== Gallus gallus NBAS (NBAS subunit of NRZ tethering complex) ==

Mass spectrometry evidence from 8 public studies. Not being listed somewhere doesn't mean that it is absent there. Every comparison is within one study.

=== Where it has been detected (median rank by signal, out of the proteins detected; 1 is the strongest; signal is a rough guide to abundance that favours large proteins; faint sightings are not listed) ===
• DT40 cells: rank 1200 of 5100 (2 studies, 1000 to 1400)
• bursa of Fabricius (Gallus gallus with Reticuloendotheliosis virus): rank 1400 of 5600 (1 study)
• chondrogenic micromass culture: rank 1500 of 5900 (1 study)
• liver: rank 1800 of 5300 (1 study)
• embryonic fibroblasts: rank 1400 of 2300 (1 study)
• brain: rank 2700 of 6300 (1 study)
• midbrain: rank 2700 of 5800 (1 study)